Phosphatidylinositol 3-kinase regulatory subunit alpha (PIK3R1) in Gallus gallus

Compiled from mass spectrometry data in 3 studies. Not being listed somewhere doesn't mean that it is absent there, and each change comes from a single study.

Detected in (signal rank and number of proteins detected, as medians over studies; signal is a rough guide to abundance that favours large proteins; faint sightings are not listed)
• bursa of Fabricius (Gallus gallus with Reticuloendotheliosis virus); no. 1100 of 5600 (1 study)
• liver; no. 1700 of 5300 (1 study)
• brain; no. 2500 of 6300 (1 study)